Leucine rich repeat containing 59 (LRRC59) in Felis catus

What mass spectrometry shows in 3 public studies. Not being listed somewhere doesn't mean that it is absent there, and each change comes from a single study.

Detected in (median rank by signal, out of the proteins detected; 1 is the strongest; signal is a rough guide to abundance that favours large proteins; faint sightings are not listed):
  oocytes [no. 430 of 3200 (1 study)]
  renal medulla [no. 780 of 2400 (1 study)]
  renal cortex [no. 990 of 2600 (1 study)]
  connective tissue [no. 1100 of 1800 (1 study)]